# PE O-16:2_16:1

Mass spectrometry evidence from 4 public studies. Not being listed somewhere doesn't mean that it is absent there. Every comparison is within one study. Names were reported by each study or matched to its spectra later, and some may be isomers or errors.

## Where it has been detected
- A549 cells (Homo sapiens)	1 study
- A549 cells (Homo sapiens with Rickettsia parkeri)	1 study
- feces (Homo sapiens)	1 study
- ear skin (Mus musculus)	1 study
- optic chiasm (Xenopus laevis)	1 study
- optic tectum (Xenopus laevis)	1 study

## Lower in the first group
- human feces | colorectal adenoma vs healthy controls | 4.3-fold (n=30)